**MRPS23 (MRP-S23 domain-containing protein), Gallus gallus**

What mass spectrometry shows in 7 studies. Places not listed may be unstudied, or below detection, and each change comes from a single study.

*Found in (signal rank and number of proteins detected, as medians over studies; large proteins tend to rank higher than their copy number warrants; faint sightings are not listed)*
liver; #1400 of 5300 (1 study)
chondrogenic micromass culture; #1900 of 5900 (1 study)
midbrain; #1900 of 5800 (1 study)
DT40 cells; #1800 of 5100 (2 studies, 1600 to 2000)
brain; #2500 of 6300 (1 study)

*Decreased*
day 15 vs day 1 of chondrogenic culture [chondrogenic micromass cultures from chicken embryonic limb bud chondroprogenitor cells]: 1.6-fold (n=3)
day 6 vs day 1 of chondrogenic culture [chondrogenic micromass cultures from chicken embryonic limb bud chondroprogenitor cells]: 1.9-fold (n=3)

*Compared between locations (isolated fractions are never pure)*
migrasomes (trypsin) vs cell body [Gallus gallus embryo cells]: 2-fold higher (n=2)